**Os05g0517500, folate gamma-glutamyl hydrolase in Oryza sativa**

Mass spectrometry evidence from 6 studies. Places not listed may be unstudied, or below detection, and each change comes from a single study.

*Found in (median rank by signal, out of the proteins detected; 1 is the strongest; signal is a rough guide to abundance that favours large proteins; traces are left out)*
- seedling: #890 of 4200 (1 study)
- shoot (Oryza sativa with Rhizoctonia solani): #960 of 4300 (1 study)
- shoot: #1000 of 4300 (1 study)
- seed: #1300 of 6000 (1 study)
- leaf: #2000 of 7700 (4 studies, 980 to 2500)